# Mus musculus Tcte1 Dynein regulatory complex subunit 5

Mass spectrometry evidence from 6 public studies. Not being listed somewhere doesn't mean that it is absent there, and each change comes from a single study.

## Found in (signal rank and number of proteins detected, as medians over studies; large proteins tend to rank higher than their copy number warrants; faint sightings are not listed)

round spermatids; rank 2200 of 6100 (2 studies, 2000 to 2400)
sperm; rank 2400 of 4600 (2 studies, 2000 to 2700)
testis; rank 4900 of 8400 (1 study)
lung; rank 4300 of 6300 (1 study)

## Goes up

early diplotene vs late pachytene spermatocytes [sorted male germ cells from mouse testis]: 4.2x (n=3)